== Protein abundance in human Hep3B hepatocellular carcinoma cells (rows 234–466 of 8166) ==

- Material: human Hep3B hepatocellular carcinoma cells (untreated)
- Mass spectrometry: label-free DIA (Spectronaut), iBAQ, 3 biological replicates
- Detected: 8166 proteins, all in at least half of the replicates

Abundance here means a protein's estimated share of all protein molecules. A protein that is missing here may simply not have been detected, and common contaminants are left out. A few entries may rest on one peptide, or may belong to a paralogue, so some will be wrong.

- Stathmin (STMN1) [P16949] [670 ppm]
- PDZ and LIM domain protein 1 (PDLIM1) [O00151] [670 ppm]
- Fatty acid-binding protein, liver (FABP1) [P07148] [670 ppm]
- Histone H1.2 (H1-2) [P16403] [670 ppm]
- Acidic leucine-rich nuclear phosphoprotein 32 family member A (ANP32A) [P39687] [660 ppm]
- Dolichyl-diphosphooligosaccharide--protein glycosyltransferase subunit 1 (RPN1) [P04843] [660 ppm]
- Isocitrate dehydrogenase [NADP], mitochondrial (IDH2) [P48735] [660 ppm]
- Small ribosomal subunit protein eS24 (RPS24) [P62847] [660 ppm]
- Acidic leucine-rich nuclear phosphoprotein 32 family member B (ANP32B) [Q92688] [660 ppm]
- Large ribosomal subunit protein uL6 (RPL9) [P32969] [660 ppm]
- Small ribosomal subunit protein uS14 (RPS29) [P62273] [650 ppm]
- 14-3-3 protein gamma (YWHAG) [P61981] [650 ppm]
- Large ribosomal subunit protein eL28 (RPL28) [P46779] [650 ppm]
- Transcription intermediary factor 1-beta (TRIM28) [Q13263] [640 ppm]
- Aldehyde dehydrogenase, mitochondrial (ALDH2) [P05091] [640 ppm]
- BolA-like protein 2 (BOLA2) [Q9H3K6] [630 ppm]
- Calcyclin-binding protein (CACYBP) [Q9HB71] [630 ppm]
- Solute carrier family 25 member 3 (SLC25A3) [Q00325] [630 ppm]
- 14-3-3 protein eta (YWHAH) [Q04917] [620 ppm]
- Calponin-2 (CNN2) [Q99439] [620 ppm]
- Core histone macro-H2A.1 (MACROH2A1) [O75367] [620 ppm]
- Large ribosomal subunit protein eL32 (RPL32) [P62910] [620 ppm]
- Interleukin enhancer-binding factor 3 (ILF3) [Q12906] [620 ppm]
- Synaptic vesicle membrane protein VAT-1 homolog (VAT1) [Q99536] [620 ppm]
- Ras-related protein Rab-11A (RAB11A) [P62491] [620 ppm]
- Citrate synthase, mitochondrial (CS) [O75390] [610 ppm]
- Histone H3-7 (H3-7) [Q5TEC6] [610 ppm]
- Non-selective voltage-gated ion channel VDAC2 (VDAC2) [P45880] [610 ppm]
- Small ribosomal subunit protein uS19 (RPS15) [P62841] [610 ppm]
- Spectrin alpha chain, non-erythrocytic 1 (SPTAN1) [Q13813] [610 ppm]
- Y-box-binding protein 1 (YBX1) [P67809] [600 ppm]
- Cytochrome c (CYCS) [P99999] [600 ppm]
- Alpha-actinin-4 (ACTN4) [O43707] [590 ppm]
- Xaa-Pro aminopeptidase 3 (XPNPEP3) [Q9NQH7] [580 ppm]
- Spectrin beta chain, non-erythrocytic 1 (SPTBN1) [Q01082] [580 ppm]
- Acetyl-CoA acetyltransferase, cytosolic (ACAT2) [Q9BWD1] [580 ppm]
- Lamina-associated polypeptide 2, isoforms beta/gamma (TMPO) [P42167] [580 ppm]
- Villin-1 (VIL1) [P09327] [580 ppm]
- Radixin (RDX) [P35241] [570 ppm]
- F-actin-capping protein subunit alpha-1 (CAPZA1) [P52907] [570 ppm]
- Heterogeneous nuclear ribonucleoprotein L (HNRNPL) [P14866] [570 ppm]
- High mobility group protein B2 (HMGB2) [P26583] [570 ppm]
- WD repeat-containing protein 1 (WDR1) [O75083] [560 ppm]
- ATP synthase F(0) complex subunit g, mitochondrial (ATP5MG) [O75964] [560 ppm]
- Non-selective voltage-gated ion channel VDAC1 (VDAC1) [P21796] [560 ppm]
- T-complex protein 1 subunit eta (CCT7) [Q99832] [560 ppm]
- Actin-related protein 2/3 complex subunit 3 (ARPC3) [O15145] [560 ppm]
- Proteasome subunit alpha type-1 (PSMA1) [P25786] [560 ppm]
- Proteasome subunit alpha type-7 (PSMA7) [O14818] [560 ppm]
- Transketolase (TKT) [P29401] [560 ppm]
- T-complex protein 1 subunit epsilon (CCT5) [P48643] [560 ppm]
- Thioredoxin-dependent peroxide reductase, mitochondrial (PRDX3) [P30048] [550 ppm]
- F-actin-capping protein subunit beta (CAPZB) [P47756] [550 ppm]
- Adenine phosphoribosyltransferase (APRT) [P07741] [550 ppm]
- Thymosin beta-10 (TMSB10) [P63313] [550 ppm]
- Transforming protein RhoA (RHOA) [P61586] [550 ppm]
- Microtubule-associated protein RP/EB family member 1 (MAPRE1) [Q15691] [540 ppm]
- Small nuclear ribonucleoprotein Sm D1 (SNRPD1) [P62314] [540 ppm]
- Transaldolase (TALDO1) [P37837] [540 ppm]
- Putative endoplasmin-like protein (HSP90B2P) [Q58FF3] [540 ppm]
- Proliferation-associated protein 2G4 (PA2G4) [Q9UQ80] [540 ppm]
- Serine hydroxymethyltransferase, mitochondrial (SHMT2) [P34897] [530 ppm]
- Importin subunit alpha-1 (KPNA2) [P52292] [530 ppm]
- Nucleosome assembly protein 1-like 1 (NAP1L1) [P55209] [530 ppm]
- Eukaryotic translation initiation factor 6 (EIF6) [P56537] [530 ppm]
- Cystatin-B (CSTB) [P04080] [520 ppm]
- Heterogeneous nuclear ribonucleoprotein F (HNRNPF) [P52597] [510 ppm]
- UV excision repair protein RAD23 homolog B (RAD23B) [P54727] [510 ppm]
- Rab GDP dissociation inhibitor beta (GDI2) [P50395] [510 ppm]
- Clathrin heavy chain 1 (CLTC) [Q00610] [510 ppm]
- Serine/arginine-rich splicing factor 6 (SRSF6) [Q13247] [510 ppm]
- ATP synthase F(0) complex subunit e, mitochondrial (ATP5ME) [P56385] [500 ppm]
- Heterogeneous nuclear ribonucleoprotein D-like (HNRNPDL) [O14979] [500 ppm]
- Farnesyl pyrophosphate synthase (FDPS) [P14324] [500 ppm]
- ATP synthase peripheral stalk subunit OSCP, mitochondrial (ATP5PO) [P48047] [500 ppm]
- Thioredoxin (TXN) [P10599] [500 ppm]
- 116 kDa U5 small nuclear ribonucleoprotein component (EFTUD2) [Q15029] [500 ppm]
- Filamin-A (FLNA) [P21333] [500 ppm]
- Prostaglandin E synthase 3 (PTGES3) [Q15185] [500 ppm]
- Protein CDV3 homolog (CDV3) [Q9UKY7] [490 ppm]
- Hsp90 co-chaperone Cdc37 (CDC37) [Q16543] [490 ppm]
- Importin subunit beta-1 (KPNB1) [Q14974] [490 ppm]
- ELAV-like protein 1 (ELAVL1) [Q15717] [490 ppm]
- Ribosomal protein eL42-like (RPL36AL) [Q969Q0] [480 ppm]
- Retinal dehydrogenase 2 (ALDH1A2) [O94788] [480 ppm]
- Fatty acid-binding protein 5 (FABP5) [Q01469] [480 ppm]
- SAP domain-containing ribonucleoprotein (SARNP) [P82979] [480 ppm]
- Histone-binding protein RBBP4 (RBBP4) [Q09028] [480 ppm]
- Myeloid-derived growth factor (MYDGF) [Q969H8] [470 ppm]
- Keratin, type II cytoskeletal 7 (KRT7) [P08729] [470 ppm]
- Thioredoxin domain-containing protein 17 (TXNDC17) [Q9BRA2] [470 ppm]
- Interleukin enhancer-binding factor 2 (ILF2) [Q12905] [470 ppm]
- ATP-dependent RNA helicase A (DHX9) [Q08211] [460 ppm]
- ATP-citrate synthase (ACLY) [P53396] [460 ppm]
- Ubiquitin-conjugating enzyme E2 L3 (UBE2L3) [P68036] [460 ppm]
- Insulin-like growth factor 2 mRNA-binding protein 1 (IGF2BP1) [Q9NZI8] [460 ppm]
- Probable ATP-dependent RNA helicase DDX17 (DDX17) [Q92841] [460 ppm]
- Actin, cytoplasmic 2 (ACTG1) [P63261] [460 ppm]
- DNA repair nuclease/redox regulator APEX1 (APEX1) [P27695] [460 ppm]
- Peptidyl-prolyl cis-trans isomerase FKBP3 (FKBP3) [Q00688] [460 ppm]
- Tubulin beta-1 chain (TUBB1) [Q9H4B7] [450 ppm]
- Tropomyosin alpha-3 chain (TPM3) [P06753] [450 ppm]
- Creatine kinase B-type (CKB) [P12277] [450 ppm]
- Coiled-coil-helix-coiled-coil-helix domain-containing protein 2 (CHCHD2) [Q9Y6H1] [450 ppm]
- Annexin A3 (ANXA3) [P12429] [450 ppm]
- SUMO-conjugating enzyme UBC9 (UBE2I) [P63279] [450 ppm]
- Eukaryotic translation initiation factor 4H (EIF4H) [Q15056] [450 ppm]
- Actin-related protein 2 (ACTR2) [P61160] [440 ppm]
- Cytochrome c oxidase subunit 4 isoform 1, mitochondrial (COX4I1) [P13073] [440 ppm]
- Tubulin-specific chaperone A (TBCA) [O75347] [440 ppm]
- Electron transfer flavoprotein subunit alpha, mitochondrial (ETFA) [P13804] [440 ppm]
- Hepatoma-derived growth factor (HDGF) [P51858] [440 ppm]
- Adenylyl cyclase-associated protein 1 (CAP1) [Q01518] [440 ppm]
- 6-phosphogluconolactonase (PGLS) [O95336] [440 ppm]
- THO complex subunit 4 (ALYREF) [Q86V81] [440 ppm]
- Perilipin-3 (PLIN3) [O60664] [440 ppm]
- Flap endonuclease 1 (FEN1) [P39748] [430 ppm]
- Bromodomain adjacent to zinc finger domain protein 1A (BAZ1A) [Q9NRL2] [430 ppm]
- Histone H1.0 (H1-0) [P07305] [420 ppm]
- Splicing factor 3B subunit 2 (SF3B2) [Q13435] [420 ppm]
- Large ribosomal subunit protein eL20 (RPL18A) [Q02543] [420 ppm]
- Lactoylglutathione lyase (GLO1) [Q04760] [420 ppm]
- Small ribosomal subunit protein eS27 (RPS27) [P42677] [420 ppm]
- U1 small nuclear ribonucleoprotein 70 kDa (SNRNP70) [P08621] [410 ppm]
- Insulin-like growth factor 2 mRNA-binding protein 3 (IGF2BP3) [O00425] [410 ppm]
- Nuclear transport factor 2 (NUTF2) [P61970] [410 ppm]
- Serpin H1 (SERPINH1) [P50454] [410 ppm]
- Valine--tRNA ligase (VARS1) [P26640] [410 ppm]
- Staphylococcal nuclease domain-containing protein 1 (SND1) [Q7KZF4] [410 ppm]
- Translocon-associated protein subunit delta (SSR4) [P51571] [410 ppm]
- Superoxide dismutase [Mn], mitochondrial (SOD2) [P04179] [410 ppm]
- Na(+)/H(+) exchange regulatory cofactor NHE-RF1 (NHERF1) [O14745] [400 ppm]
- Zyxin (ZYX) [Q15942] [400 ppm]
- Ubiquitin-conjugating enzyme E2 K (UBE2K) [P61086] [400 ppm]
- Dolichyl-diphosphooligosaccharide--protein glycosyltransferase 48 kDa subunit (DDOST) [P39656] [400 ppm]
- Lamin-B2 (LMNB2) [Q03252] [400 ppm]
- RNA-binding motif protein, X chromosome (RBMX) [P38159] [400 ppm]
- ATP-dependent RNA helicase DDX3X (DDX3X) [O00571] [400 ppm]
- KH domain-containing, RNA-binding, signal transduction-associated protein 1 (KHDRBS1) [Q07666] [400 ppm]
- Heat shock 70 kDa protein 4 (HSPA4) [P34932] [400 ppm]
- NADH-cytochrome b5 reductase 3 (CYB5R3) [P00387] [390 ppm]
- Dipeptidyl peptidase 3 (DPP3) [Q9NY33] [390 ppm]
- Nucleoside diphosphate kinase A (NME1) [P15531] [390 ppm]
- Ubiquitin-like protein NEDD8 (NEDD8) [Q15843] [390 ppm]
- Jupiter microtubule associated homolog 2 (JPT2) [Q9H910] [390 ppm]
- Ras GTPase-activating protein-binding protein 1 (G3BP1) [Q13283] [390 ppm]
- Enhancer of rudimentary homolog (ERH) [P84090] [390 ppm]
- Nuclear migration protein nudC (NUDC) [Q9Y266] [390 ppm]
- SRA stem-loop-interacting RNA-binding protein, mitochondrial (SLIRP) [Q9GZT3] [390 ppm]
- Acyl-CoA-binding protein (DBI) [P07108] [390 ppm]
- Proteasome subunit alpha type-5 (PSMA5) [P28066] [380 ppm]
- GTP:AMP phosphotransferase AK3, mitochondrial (AK3) [Q9UIJ7] [380 ppm]
- Ubiquitin carboxyl-terminal hydrolase isozyme L1 (UCHL1) [P09936] [380 ppm]
- Proteasome subunit beta type-2 (PSMB2) [P49721] [380 ppm]
- UMP-CMP kinase (CMPK1) [P30085] [380 ppm]
- Cytochrome c oxidase subunit 6C (COX6C) [P09669] [380 ppm]
- Actin-related protein 3 (ACTR3) [P61158] [380 ppm]
- Protein-L-isoaspartate(D-aspartate) O-methyltransferase (PCMT1) [P22061] [370 ppm]
- Single-stranded DNA-binding protein, mitochondrial (SSBP1) [Q04837] [370 ppm]
- 26S proteasome regulatory subunit 6A (PSMC3) [P17980] [370 ppm]
- Lamin-B1 (LMNB1) [P20700] [370 ppm]
- Serine/threonine-protein phosphatase 2A 65 kDa regulatory subunit A alpha isoform (PPP2R1A) [P30153] [370 ppm]
- Translocon-associated protein subunit alpha (SSR1) [P43307] [370 ppm]
- 26S proteasome regulatory subunit 7 (PSMC2) [P35998] [370 ppm]
- High mobility group protein B3 (HMGB3) [O15347] [370 ppm]
- Proteasome subunit alpha type-4 (PSMA4) [P25789] [360 ppm]
- 26S proteasome non-ATPase regulatory subunit 11 (PSMD11) [O00231] [360 ppm]
- RuvB-like 1 (RUVBL1) [Q9Y265] [360 ppm]
- 2,4-dienoyl-CoA reductase [(3E)-enoyl-CoA-producing], mitochondrial (DECR1) [Q16698] [360 ppm]
- ATP-dependent RNA helicase DHX15 (DHX15) [O43143] [360 ppm]
- Caprin-1 (CAPRIN1) [Q14444] [360 ppm]
- Nucleosome assembly protein 1-like 4 (NAP1L4) [Q99733] [360 ppm]
- Testin (TES) [Q9UGI8] [360 ppm]
- Ubiquitin-like modifier-activating enzyme 1 (UBA1) [P22314] [350 ppm]
- Proteasome subunit beta type-6 (PSMB6) [P28072] [350 ppm]
- Matrin-3 (MATR3) [P43243] [350 ppm]
- Barrier-to-autointegration factor (BANF1) [O75531] [350 ppm]
- 14-3-3 protein theta (YWHAQ) [P27348] [350 ppm]
- Septin-2 (SEPTIN2) [Q15019] [350 ppm]
- Myotrophin (MTPN) [P58546] [350 ppm]
- Translation machinery-associated protein 7 (TMA7) [Q9Y2S6] [350 ppm]
- ATP synthase F(0) complex subunit f, mitochondrial (ATP5MF) [P56134] [350 ppm]
- 26S proteasome regulatory subunit 10B (PSMC6) [P62333] [340 ppm]
- Mitochondrial import receptor subunit TOM22 homolog (TOMM22) [Q9NS69] [340 ppm]
- Eukaryotic translation initiation factor 2 subunit 1 (EIF2S1) [P05198] [340 ppm]
- Ezrin (EZR) [P15311] [340 ppm]
- Eukaryotic translation initiation factor 4B (EIF4B) [P23588] [340 ppm]
- Peptidyl-prolyl cis-trans isomerase FKBP4 (FKBP4) [Q02790] [340 ppm]
- Calnexin (CANX) [P27824] [340 ppm]
- Serine/arginine-rich splicing factor 9 (SRSF9) [Q13242] [340 ppm]
- Galectin-1 (LGALS1) [P09382] [340 ppm]
- Eukaryotic translation initiation factor 2 subunit 3 (EIF2S3) [P41091] [340 ppm]
- RuvB-like 2 (RUVBL2) [Q9Y230] [340 ppm]
- Splicing factor U2AF 65 kDa subunit (U2AF2) [P26368] [340 ppm]
- Eukaryotic translation initiation factor 3 subunit B (EIF3B) [P55884] [340 ppm]
- Poly [ADP-ribose] polymerase 1 (PARP1) [P09874] [340 ppm]
- Protein arginine N-methyltransferase 1 (PRMT1) [Q99873] [340 ppm]
- Glucose-6-phosphate isomerase (GPI) [P06744] [330 ppm]
- Proteasome subunit alpha type-6 (PSMA6) [P60900] [330 ppm]
- Cytochrome c oxidase subunit 5B, mitochondrial (COX5B) [P10606] [330 ppm]
- Low molecular weight phosphotyrosine protein phosphatase (ACP1) [P24666] [330 ppm]
- Eukaryotic translation initiation factor 3 subunit G (EIF3G) [O75821] [320 ppm]
- 28 kDa heat- and acid-stable phosphoprotein (PDAP1) [Q13442] [320 ppm]
- ATP synthase peripheral stalk subunit d, mitochondrial (ATP5PD) [O75947] [320 ppm]
- D-3-phosphoglycerate dehydrogenase (PHGDH) [O43175] [320 ppm]
- Glycine--tRNA ligase (GARS1) [P41250] [320 ppm]
- Aspartate aminotransferase, mitochondrial (GOT2) [P00505] [320 ppm]
- Aspartate--tRNA ligase, cytoplasmic (DARS1) [P14868] [310 ppm]
- Trifunctional purine biosynthetic protein adenosine-3 (GART) [P22102] [310 ppm]
- Inosine-5'-monophosphate dehydrogenase 2 (IMPDH2) [P12268] [310 ppm]
- Adenylate kinase 2, mitochondrial (AK2) [P54819] [310 ppm]
- Translationally-controlled tumor protein (TPT1) [P13693] [310 ppm]
- Pyruvate kinase PKLR (PKLR) [P30613] [310 ppm]
- Regulator of chromosome condensation (RCC1) [P18754] [310 ppm]
- RNA-splicing ligase RtcB homolog (RTCB) [Q9Y3I0] [310 ppm]
- 26S proteasome regulatory subunit 8 (PSMC5) [P62195] [310 ppm]
- Pre-mRNA-processing factor 19 (PRPF19) [Q9UMS4] [310 ppm]
- Filamin-B (FLNB) [O75369] [300 ppm]
- RNA-binding protein 14 (RBM14) [Q96PK6] [300 ppm]
- DNA replication licensing factor MCM5 (MCM5) [P33992] [300 ppm]
- Eukaryotic initiation factor 4A-III (EIF4A3) [P38919] [300 ppm]
- Complement component 1 Q subcomponent-binding protein, mitochondrial (C1QBP) [Q07021] [300 ppm]
- Programmed cell death protein 5 (PDCD5) [O14737] [300 ppm]
- Proteasome subunit beta type-1 (PSMB1) [P20618] [300 ppm]
- Calponin-3 (CNN3) [Q15417] [300 ppm]
- Hydroxymethylglutaryl-CoA synthase, cytoplasmic (HMGCS1) [Q01581] [290 ppm]
- 26S proteasome regulatory subunit 4 (PSMC1) [P62191] [290 ppm]
- Threonine--tRNA ligase 1, cytoplasmic (TARS1) [P26639] [290 ppm]
- Histone H2A type 2-B (H2AC21) [Q8IUE6] [290 ppm]
- Septin-9 (SEPTIN9) [Q9UHD8] [290 ppm]
- Fatty acid CoA ligase Acsl3 (ACSL3) [O95573] [290 ppm]
- Crk-like protein (CRKL) [P46109] [290 ppm]
- Ras-related protein Rap-1b (RAP1B) [P61224] [290 ppm]